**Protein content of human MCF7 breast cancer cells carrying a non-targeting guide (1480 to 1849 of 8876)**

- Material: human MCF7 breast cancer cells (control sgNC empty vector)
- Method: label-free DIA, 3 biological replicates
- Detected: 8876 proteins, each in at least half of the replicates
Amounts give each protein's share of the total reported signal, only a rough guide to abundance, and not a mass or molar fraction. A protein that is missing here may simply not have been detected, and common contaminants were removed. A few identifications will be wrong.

| Gene name | Protein | Share (ppm) |
| --- | --- | --- |
| PNPO | Pyridoxine-5'-phosphate oxidase | 110 |
| TACSTD2 | Tumor-associated calcium signal transducer 2 | 110 |
| PFAS | Phosphoribosylformylglycinamidine synthase | 110 |
| CHTOP | Chromatin target of PRMT1 protein | 110 |
| RCC1 | Regulator of chromosome condensation | 110 |
| CDC5L | Cell division cycle 5-like protein | 110 |
| RAVER1 | Ribonucleoprotein PTB-binding 1 | 110 |
| CRYZ | Quinone oxidoreductase | 110 |
| NACC1 | Nucleus accumbens-associated protein 1 | 110 |
| SNAP23 | Synaptosomal-associated protein 23 | 110 |
| EIF4G2 | Eukaryotic translation initiation factor 4 gamma 2 | 110 |
| MRPL41 | Large ribosomal subunit protein mL41 | 110 |
| RFC4 | Replication factor C subunit 4 | 110 |
| GPRC5A | Retinoic acid-induced protein 3 | 110 |
| SNX5 | Sorting nexin-5 | 110 |
| ATP6V0A1 | V-type proton ATPase 116 kDa subunit a 1 | 110 |
| ATXN2L | Ataxin-2-like protein | 110 |
| SUN2 | SUN domain-containing protein 2 | 110 |
| CLPB | Mitochondrial disaggregase | 110 |
| DPYSL2 | Dihydropyrimidinase-related protein 2 | 110 |
| ATL3 | Atlastin-3 | 110 |
| LAMTOR4 | Ragulator complex protein LAMTOR4 | 110 |
| EHD1 | EH domain-containing protein 1 | 110 |
| BCAT2 | Branched-chain-amino-acid aminotransferase, mitochondrial | 110 |
| CKAP5 | Cytoskeleton-associated protein 5 | 110 |
| PSMB4 | Proteasome subunit beta type-4 | 110 |
| CSTF1 | Cleavage stimulation factor subunit 1 | 110 |
| BLMH | Bleomycin hydrolase | 110 |
| MRPL37 | Large ribosomal subunit protein mL37 | 110 |
| QNG1 | Queuosine 5'-phosphate N-glycosylase/hydrolase | 110 |
| FBP1 | Fructose-1,6-bisphosphatase 1 | 110 |
| GNA11 | Guanine nucleotide-binding protein subunit alpha-11 | 110 |
| PITRM1 | Presequence protease, mitochondrial | 110 |
| PRKAR1A | cAMP-dependent protein kinase type I-alpha regulatory subunit | 110 |
| CD55 | Complement decay-accelerating factor | 110 |
| HDHD5 | Haloacid dehalogenase-like hydrolase domain-containing 5 | 110 |
| STAU1 | Double-stranded RNA-binding protein Staufen homolog 1 | 110 |
| SLK | STE20-like serine/threonine-protein kinase | 110 |
| ATPase | ATP synthase subunit a | 110 |
| PKN1 | Serine/threonine-protein kinase N1 | 110 |
| NAPG | Gamma-soluble NSF attachment protein | 110 |
| PTPN11 | Tyrosine-protein phosphatase non-receptor type 11 | 110 |
| SLC25A22 | Mitochondrial glutamate carrier 1 | 110 |
| GRN | Progranulin | 110 |
| ADI1 | Acireductone dioxygenase | 110 |
| NT5DC1 | 5'-nucleotidase domain-containing protein 1 | 110 |
| STX7 | Syntaxin-7 | 110 |
| POLDIP2 | Polymerase delta-interacting protein 2 | 110 |
| PAPSS2 | Bifunctional 3'-phosphoadenosine 5'-phosphosulfate synthase 2 | 110 |
| DYNLRB1 | Dynein light chain roadblock-type 1 | 110 |
| COPS8 | COP9 signalosome complex subunit 8 | 110 |
| RBM17 | Splicing factor 45 | 110 |
| TMEM160 | Transmembrane protein 160 | 110 |
| PPIL2 | RING-type E3 ubiquitin-protein ligase PPIL2 | 110 |
| FOXK2 | Forkhead box protein K2 | 110 |
| CPS1 | Carbamoyl-phosphate synthase [ammonia], mitochondrial | 110 |
| CD9 | CD9 antigen | 110 |
| RPS15 | Small ribosomal subunit protein uS19 | 110 |
| BNIP1 | Vesicle transport protein SEC20 | 110 |
| NDUFS8 | NADH dehydrogenase [ubiquinone] iron-sulfur protein 8, mitochondrial | 110 |
| SEC23A | Protein transport protein Sec23A | 110 |
| MYG1 | MYG1 exonuclease | 110 |
| DESI1 | Desumoylating isopeptidase 1 | 110 |
| GSS | Glutathione synthetase | 110 |
| ABCF2 | ATP-binding cassette sub-family F member 2 | 110 |
| FKBP8 | Peptidyl-prolyl cis-trans isomerase FKBP8 | 110 |
| CPSF7 | Cleavage and polyadenylation specificity factor subunit 7 | 110 |
| WDR5 | WD repeat-containing protein 5 | 110 |
| CDK2 | Cyclin-dependent kinase 2 | 110 |
| DDX19A | ATP-dependent RNA helicase DDX19A | 110 |
| AMPD2 | AMP deaminase 2 | 110 |
| UBE2L3 | Ubiquitin-conjugating enzyme E2 L3 | 110 |
| PPIG | Peptidyl-prolyl cis-trans isomerase G | 110 |
| PPP4C | Serine/threonine-protein phosphatase 4 catalytic subunit | 110 |
| PTK7 | Inactive tyrosine-protein kinase 7 | 110 |
| CSNK2B | Casein kinase II subunit beta | 110 |
| FARSB | Phenylalanine--tRNA ligase beta subunit | 110 |
| PDXDC1 | Pyridoxal-dependent decarboxylase domain-containing protein 1 | 110 |
| RPA1 | Replication protein A 70 kDa DNA-binding subunit | 110 |
| MAVS | Mitochondrial antiviral-signaling protein | 110 |
| FAM98B | Protein FAM98B | 110 |
| WDR3 | WD repeat-containing protein 3 | 110 |
| PTMA | Prothymosin alpha | 110 |
| PSMF1 | Proteasome inhibitor PI31 subunit | 110 |
| EDF1 | Endothelial differentiation-related factor 1 | 110 |
| DNAJA1 | DnaJ homolog subfamily A member 1 | 110 |
| SLC44A2 | Choline transporter-like protein 2 | 110 |
| ESRP1 | Epithelial splicing regulatory protein 1 | 110 |
| SRSF5 | Serine/arginine-rich splicing factor 5 | 110 |
| DDB2 | DNA damage-binding protein 2 | 110 |
| MYO1C | Unconventional myosin-Ic | 110 |
| ARMT1 | Damage-control phosphatase ARMT1 | 110 |
| TNPO2 | Transportin-2 | 110 |
| GNA13 | Guanine nucleotide-binding protein subunit alpha-13 | 110 |
| NDUFB8 | NADH dehydrogenase [ubiquinone] 1 beta subcomplex subunit 8, mitochondrial | 100 |
| NMT1 | Glycylpeptide N-tetradecanoyltransferase 1 | 100 |
| GATA3 | Trans-acting T-cell-specific transcription factor GATA-3 | 100 |
| NPLOC4 | Nuclear protein localization protein 4 homolog | 100 |
| PYCARD | Apoptosis-associated speck-like protein containing a CARD | 100 |
| TLN1 | Talin-1 | 100 |
| DCTN6 | Dynactin subunit 6 | 100 |
| EDC4 | Enhancer of mRNA-decapping protein 4 | 100 |
| ATP6AP1 | V-type proton ATPase subunit S1 | 100 |
| PAWR | PRKC apoptosis WT1 regulator protein | 100 |
| GCSH | Glycine cleavage system H protein, mitochondrial | 100 |
| SMARCD2 | SWI/SNF-related matrix-associated actin-dependent regulator of chromatin subfamily D member 2 | 100 |
| OXSM | 3-oxoacyl-[acyl-carrier-protein] synthase, mitochondrial | 100 |
| PADI3 | Protein-arginine deiminase type-3 | 100 |
| FXR2 | RNA-binding protein FXR2 | 100 |
| GABARAPL2 | Gamma-aminobutyric acid receptor-associated protein-like 2 | 100 |
| PAK1IP1 | p21-activated protein kinase-interacting protein 1 | 100 |
| PAAF1 | Proteasomal ATPase-associated factor 1 | 100 |
| PDIA5 | Protein disulfide-isomerase A5 | 100 |
| FUCA2 | Plasma alpha-L-fucosidase | 100 |
| ISG15 | Ubiquitin-like protein ISG15 | 100 |
| RTRAF | RNA transcription, translation and transport factor protein | 100 |
| RBM25 | RNA-binding protein 25 | 100 |
| DENND4C | DENN domain-containing protein 4C | 100 |
| ATXN10 | Ataxin-10 | 100 |
| CLU | Clusterin | 100 |
| PBDC1 | Protein PBDC1 | 100 |
| RRP1B | Ribosomal RNA processing protein 1 homolog B | 100 |
| SNRPE | Small nuclear ribonucleoprotein E | 100 |
| POLR2B | DNA-directed RNA polymerase II subunit RPB2 | 100 |
| MAPK14 | Mitogen-activated protein kinase 14 | 100 |
| PRRC1 | Protein PRRC1 | 100 |
| IVD | Isovaleryl-CoA dehydrogenase, mitochondrial | 100 |
| TAP1 | Antigen peptide transporter 1 | 100 |
| THUMPD1 | THUMP domain-containing protein 1 | 100 |
| PRKCD | Protein kinase C delta type | 100 |
| SUPT4H1 | Transcription elongation factor SPT4 | 100 |
| RBBP5 | Retinoblastoma-binding protein 5 | 100 |
| CISD1 | CDGSH iron-sulfur domain-containing protein 1 | 100 |
| DBNL | Drebrin-like protein | 100 |
| SAP18 | Histone deacetylase complex subunit SAP18 | 100 |
| UCHL3 | Ubiquitin carboxyl-terminal hydrolase isozyme L3 | 100 |
| MCTS1 | Malignant T-cell-amplified sequence 1 | 100 |
| OAS3 | 2'-5'-oligoadenylate synthase 3 | 100 |
| RCN1 | Reticulocalbin-1 | 100 |
| OS9 | Protein OS-9 | 100 |
| ARL6IP5 | PRA1 family protein 3 | 100 |
| BOP1 | Ribosome biogenesis protein BOP1 | 100 |
| MRPL39 | Large ribosomal subunit protein mL39 | 100 |
| MYO5C | Unconventional myosin-Vc | 100 |
| VPS4A | Vacuolar protein sorting-associated protein 4A | 100 |
| DNAJB6 | DnaJ homolog subfamily B member 6 | 100 |
| RO60 | RNA-binding protein RO60 | 100 |
| MRPL49 | Large ribosomal subunit protein mL49 | 100 |
| ACBD5 | Acyl-CoA-binding domain-containing protein 5 | 100 |
| EEFSEC | Selenocysteine-specific elongation factor | 100 |
| CFAP20 | Cilia- and flagella-associated protein 20 | 100 |
| LSM7 | U6 snRNA-associated Sm-like protein LSm7 | 100 |
| MRPS26 | Small ribosomal subunit protein mS26 | 100 |
| TMEM63B | Mechanosensitive cation channel TMEM63B | 100 |
| SRSF10 | Serine/arginine-rich splicing factor 10 | 100 |
| RAB5B | Ras-related protein Rab-5B | 100 |
| OSBP | Oxysterol-binding protein 1 | 100 |
| SSH3 | Protein phosphatase Slingshot homolog 3 | 100 |
| KLC4 | Kinesin light chain 4 | 100 |
| NNT | NAD(P) transhydrogenase, mitochondrial | 100 |
| RPL35A | Large ribosomal subunit protein eL33 | 99 |
| THOC1 | THO complex subunit 1 | 99 |
| PPCS | Phosphopantothenate--cysteine ligase | 99 |
| PDCD6 | Programmed cell death protein 6 | 99 |
| PTGFRN | Prostaglandin F2 receptor negative regulator | 99 |
| TBCD | Tubulin-specific chaperone D | 99 |
| MOV10 | Helicase MOV-10 | 99 |
| BCS1L | Mitochondrial chaperone BCS1 | 99 |
| CSTB | Cystatin-B | 99 |
| ARHGAP12 | Rho GTPase-activating protein 12 | 99 |
| SYTL2 | Synaptotagmin-like protein 2 | 99 |
| NXF1 | Nuclear RNA export factor 1 | 98 |
| GLRX5 | Glutaredoxin-related protein 5, mitochondrial | 98 |
| ELAC2 | Zinc phosphodiesterase ELAC protein 2 | 98 |
| PACS1 | Phosphofurin acidic cluster sorting protein 1 | 98 |
| SCAMP1 | Secretory carrier-associated membrane protein 1 | 98 |
| QDPR | Dihydropteridine reductase | 98 |
| SART3 | Spliceosome associated factor 3, U4/U6 recycling protein | 98 |
| LRPAP1 | Alpha-2-macroglobulin receptor-associated protein | 98 |
| SENP3 | Sentrin-specific protease 3 | 98 |
| B7Z5V6 | Lysosomal alpha-glucosidase | 98 |
| EXOSC10 | Exosome complex component 10 | 98 |
| AP1S1 | AP-1 complex subunit sigma-1A | 98 |
| FLOT2 | Flotillin-2 | 98 |
| CMAS | N-acylneuraminate cytidylyltransferase | 98 |
| LANCL1 | Glutathione S-transferase LANCL1 | 98 |
| GRAMD1C | Protein Aster-C | 97 |
| ERMP1 | Endoplasmic reticulum metallopeptidase 1 | 97 |
| MYO1B | Unconventional myosin-Ib | 97 |
| GRHPR | Glyoxylate reductase/hydroxypyruvate reductase | 97 |
| POLR3F | DNA-directed RNA polymerase III subunit RPC6 | 97 |
| MYH10 | Myosin-10 | 97 |
| TBCA | Tubulin-specific chaperone A | 97 |
| GCLM | Glutamate--cysteine ligase regulatory subunit | 97 |
| NUDT8 | Mitochondrial coenzyme A diphosphatase NUDT8 | 97 |
| PDHB | Pyruvate dehydrogenase E1 component subunit beta, mitochondrial | 97 |
| PTPN1 | Tyrosine-protein phosphatase non-receptor type 1 | 97 |
| ASS1 | Argininosuccinate synthase | 97 |
| OGFR | Opioid growth factor receptor | 97 |
| PDCL3 | Phosducin-like protein 3 | 97 |
| COPS2 | COP9 signalosome complex subunit 2 | 97 |
| DYNC1LI2 | Cytoplasmic dynein 1 light intermediate chain 2 | 97 |
| SF3A2 | Splicing factor 3A subunit 2 | 97 |
| PLP2 | Proteolipid protein 2 | 97 |
| CMTR1 | Cap-specific mRNA (nucleoside-2'-O-)-methyltransferase 1 | 97 |
| FHOD1 | FH1/FH2 domain-containing protein 1 | 97 |
| SDHC | Succinate dehydrogenase cytochrome b560 subunit, mitochondrial | 97 |
| VPS29 | Vacuolar protein sorting-associated protein 29 | 96 |
| MAPK3 | Mitogen-activated protein kinase 3 | 96 |
| NFU1 | NFU1 iron-sulfur cluster scaffold homolog, mitochondrial | 96 |
| AKT2 | RAC-beta serine/threonine-protein kinase | 96 |
| MRPL13 | Large ribosomal subunit protein uL13m | 96 |
| PSMD10 | 26S proteasome non-ATPase regulatory subunit 10 | 96 |
| RPL7L1 | Ribosomal protein uL30-like | 96 |
| FKBP9 | Peptidyl-prolyl cis-trans isomerase FKBP9 | 96 |
| NUP214 | Nuclear pore complex protein Nup214 | 96 |
| DNAJA2 | DnaJ homolog subfamily A member 2 | 96 |
| RUFY1 | RUN and FYVE domain-containing protein 1 | 96 |
| GNB1 | Guanine nucleotide-binding protein G(I)/G(S)/G(T) subunit beta-1 | 96 |
| MVD | Diphosphomevalonate decarboxylase | 96 |
| SOD2 | Superoxide dismutase [Mn], mitochondrial | 96 |
| ALDH5A1 | Succinate-semialdehyde dehydrogenase, mitochondrial | 96 |
| ACAA1 | 3-ketoacyl-CoA thiolase, peroxisomal | 95 |
| PPL | Periplakin | 95 |
| PAK4 | Serine/threonine-protein kinase PAK 4 | 95 |
| UBE2T | Ubiquitin-conjugating enzyme E2 T | 95 |
| SRP72 | Signal recognition particle subunit SRP72 | 95 |
| DSTYK | Dual serine/threonine and tyrosine protein kinase | 95 |
| NHP2 | H/ACA ribonucleoprotein complex subunit 2 | 95 |
| HDAC10 | Polyamine deacetylase HDAC10 | 95 |
| ZC3H11A | Zinc finger CCCH domain-containing protein 11A | 95 |
| CHCHD5 | Coiled-coil-helix-coiled-coil-helix domain-containing protein 5 | 95 |
| FLCN | Folliculin | 95 |
| CEBPZ | CCAAT/enhancer-binding protein zeta | 95 |
| LYSMD2 | LysM and putative peptidoglycan-binding domain-containing protein 2 | 95 |
| TWF1 | Twinfilin-1 | 95 |
| F11R | Junctional adhesion molecule A | 95 |
| PPP1R7 | Protein phosphatase 1 regulatory subunit 7 | 95 |
| MRPL46 | Large ribosomal subunit protein mL46 | 95 |
| HEBP2 | Heme-binding protein 2 | 95 |
| UBE2H | Ubiquitin-conjugating enzyme E2 H | 95 |
| GAPVD1 | GTPase-activating protein and VPS9 domain-containing protein 1 | 95 |
| CNNM4 | Metal transporter CNNM4 | 95 |
| TMTC3 | Protein O-mannosyl-transferase TMTC3 | 94 |
| RAD21 | Double-strand-break repair protein rad21 homolog | 94 |
| HSDL1 | Inactive hydroxysteroid dehydrogenase-like protein 1 | 94 |
| HIBCH | 3-hydroxyisobutyryl-CoA hydrolase, mitochondrial | 94 |
| MPHOSPH8 | M-phase phosphoprotein 8 | 94 |
| HEATR1 | HEAT repeat-containing protein 1 | 94 |
| PAFAH1B2 | Platelet-activating factor acetylhydrolase IB subunit alpha2 | 94 |
| DNAJC1 | DnaJ homolog subfamily C member 1 | 94 |
| TMEM214 | Transmembrane protein 214 | 94 |
| NRDC | Nardilysin | 94 |
| MISP | Mitotic interactor and substrate of PLK1 | 94 |
| PGM1 | Phosphoglucomutase-1 | 94 |
| RPS24 | Small ribosomal subunit protein eS24 | 94 |
| AGK | Acylglycerol kinase, mitochondrial | 94 |
| RPA3 | Replication protein A 14 kDa subunit | 94 |
| HGS | Hepatocyte growth factor-regulated tyrosine kinase substrate | 94 |
| LHPP | Phospholysine phosphohistidine inorganic pyrophosphate phosphatase | 94 |
| STX6 | Syntaxin-6 | 94 |
| GEMIN4 | Gem-associated protein 4 | 94 |
| NUDT3 | Diphosphoinositol polyphosphate phosphohydrolase 1 | 94 |
| TMEM263 | Transmembrane protein 263 | 94 |
| DDX27 | Probable ATP-dependent RNA helicase DDX27 | 93 |
| SEC23B | Protein transport protein Sec23B | 93 |
| FDFT1 | Squalene synthase | 93 |
| RHOG | Rho-related GTP-binding protein RhoG | 93 |
| PSMG2 | Proteasome assembly chaperone 2 | 93 |
| DYNC1I2 | Cytoplasmic dynein 1 intermediate chain 2 | 93 |
| CPSF2 | Cleavage and polyadenylation specificity factor subunit 2 | 93 |
| PCCB | Propionyl-CoA carboxylase beta chain, mitochondrial | 93 |
| SEC16A | Protein transport protein Sec16A | 93 |
| HAGH | Hydroxyacylglutathione hydrolase, mitochondrial | 93 |
| MTA2 | Metastasis-associated protein MTA2 | 93 |
| FKBP5 | Peptidyl-prolyl cis-trans isomerase FKBP5 | 93 |
| NAA50 | N-alpha-acetyltransferase 50 | 93 |
| HSPBP1 | Hsp70-binding protein 1 | 93 |
| CSTF2T | Cleavage stimulation factor subunit 2 tau variant | 92 |
| HINT2 | Adenosine 5'-monophosphoramidase HINT2 | 92 |
| LUZP1 | Leucine zipper protein 1 | 92 |
| EFHD2 | EF-hand domain-containing protein D2 | 92 |
| TECR | Very-long-chain enoyl-CoA reductase | 92 |
| MRPL9 | Large ribosomal subunit protein bL9m | 92 |
| LAD1 | Ladinin-1 | 91 |
| PPP1R2 | Protein phosphatase inhibitor 2 | 91 |
| DKFZp686E2459 | RNA-binding protein 10 | 91 |
| PDS5B | Sister chromatid cohesion protein PDS5 homolog B | 91 |
| VPS45 | Vacuolar protein sorting-associated protein 45 | 91 |
| USP32 | Ubiquitin carboxyl-terminal hydrolase 32 | 91 |
| AP2A2 | AP-2 complex subunit alpha-2 | 91 |
| FAM50A | Protein FAM50A | 91 |
| MB | Myoglobin | 91 |
| DUSP12 | Dual specificity protein phosphatase 12 | 90 |
| BAZ1B | Tyrosine-protein kinase BAZ1B | 90 |
| POF1B | Protein POF1B | 90 |
| ACAD9 | Complex I assembly factor ACAD9, mitochondrial | 90 |
| TMED3 | Transmembrane emp24 domain-containing protein 3 | 90 |
| SKIC2 | Superkiller complex protein 2 | 90 |
| TRIP13 | Pachytene checkpoint protein 2 homolog | 90 |
| COPG2 | Coatomer subunit gamma-2 | 90 |
| HLA-A | HLA class I histocompatibility antigen, A alpha chain | 90 |
| DHRS1 | Dehydrogenase/reductase SDR family member 1 | 90 |
| CBX5 | Chromobox protein homolog 5 | 89 |
| TIMM50 | Mitochondrial import inner membrane translocase subunit TIM50 | 89 |
| PAF1 | RNA polymerase II-associated factor 1 homolog | 89 |
| POLDIP3 | Polymerase delta-interacting protein 3 | 89 |
| EIF2B4 | Translation initiation factor eIF2B subunit delta | 89 |
| FAR1 | Fatty acyl-CoA reductase 1 | 89 |
| HAX1 | HCLS1-associated protein X-1 | 89 |
| PDLIM7 | PDZ and LIM domain protein 7 | 89 |
| PRPF38B | Pre-mRNA-splicing factor 38B | 89 |
| BPNT1 | 3'(2'),5'-bisphosphate nucleotidase 1 | 89 |
| PAPOLA | Poly(A) polymerase alpha | 89 |
| PNKP | Bifunctional polynucleotide phosphatase/kinase | 89 |
| NDUFB4 | NADH dehydrogenase [ubiquinone] 1 beta subcomplex subunit 4 | 89 |
| LRBA | Lipopolysaccharide-responsive and beige-like anchor protein | 89 |
| NEU1 | Sialidase-1 | 89 |
| SF1 | Splicing factor 1 | 89 |
| SUPV3L1 | ATP-dependent RNA helicase SUPV3L1, mitochondrial | 89 |
| SH3GLB2 | Endophilin-B2 | 89 |
| GPX4 | Phospholipid hydroperoxide glutathione peroxidase GPX4 | 89 |
| ZC3H15 | Zinc finger CCCH domain-containing protein 15 | 89 |
| GNPNAT1 | Glucosamine 6-phosphate N-acetyltransferase | 89 |
| SET | Protein SET | 89 |
| PIGT | GPI-anchor transamidase component PIGT | 88 |
| ZHX2 | Zinc fingers and homeoboxes protein 2 | 88 |
| XXYLT1 | Xyloside xylosyltransferase 1 | 88 |
| ACSS3 | Acyl-CoA synthetase short-chain family member 3, mitochondrial | 88 |
| MSMO1 | Methylsterol monooxygenase 1 | 88 |
| TPX2 | Targeting protein for Xklp2 | 88 |
| KRR1 | KRR1 small subunit processome component homolog | 88 |
| ALDH6A1 | Methylmalonate-semialdehyde/malonate-semialdehyde dehydrogenase [acylating], mitochondrial | 88 |
| PIP4K2C | Phosphatidylinositol 5-phosphate 4-kinase type-2 gamma | 88 |
| SPINT2 | Kunitz-type protease inhibitor 2 | 88 |
| FTSJ3 | pre-rRNA 2'-O-ribose RNA methyltransferase FTSJ3 | 88 |
| NUDT16 | U8 snoRNA-decapping enzyme | 88 |
| TNKS1BP1 | 182 kDa tankyrase-1-binding protein | 88 |
| CPSF1 | Cleavage and polyadenylation specificity factor subunit 1 | 88 |
| KIF5C | Kinesin heavy chain isoform 5C | 88 |
| ATG7 | Ubiquitin-like modifier-activating enzyme ATG7 | 87 |
| CUL4A | Cullin-4A | 87 |
| SCPEP1 | Retinoid-inducible serine carboxypeptidase | 87 |
| IMPDH1 | Inosine-5'-monophosphate dehydrogenase 1 | 87 |
| CLPTM1 | Putative lipid scramblase CLPTM1 | 87 |
| NELFCD | Negative elongation factor C/D | 87 |
| COG5 | Conserved oligomeric Golgi complex subunit 5 | 87 |
| PTRH2 | Peptidyl-tRNA hydrolase 2, mitochondrial | 87 |
| GNL2 | Nucleolar GTP-binding protein 2 | 87 |
| NAE1 | NEDD8-activating enzyme E1 regulatory subunit | 87 |
| DYNC1LI1 | Cytoplasmic dynein 1 light intermediate chain 1 | 87 |
| GTF3C2 | General transcription factor 3C polypeptide 2 | 87 |
| HP1BP3 | Heterochromatin protein 1-binding protein 3 | 87 |
| POLR1C | DNA-directed RNA polymerases I and III subunit RPAC1 | 87 |
| POP1 | Ribonucleases P/MRP protein subunit POP1 | 87 |
| ZNRD2 | Protein ZNRD2 | 87 |
| UBL5 | Ubiquitin-like protein 5 | 87 |
| DNAJC7 | DnaJ homolog subfamily C member 7 | 86 |
| PES1 | Pescadillo homolog | 86 |
| IFI30 | Gamma-interferon-inducible lysosomal thiol reductase | 86 |
| RFC3 | Replication factor C subunit 3 | 86 |
| MRPL55 | Large ribosomal subunit protein mL55 | 86 |
| NOB1 | RNA-binding protein NOB1 | 86 |
| MRI1 | Methylthioribose-1-phosphate isomerase | 86 |
| COPS4 | COP9 signalosome complex subunit 4 | 86 |
| PEX11B | Peroxisomal membrane protein 11B | 86 |
| SDF4 | 45 kDa calcium-binding protein | 86 |
| YBX2 | Y-box-binding protein 2 | 86 |
| EHD4 | EH domain-containing protein 4 | 86 |
| SUGT1 | Protein SGT1 homolog | 86 |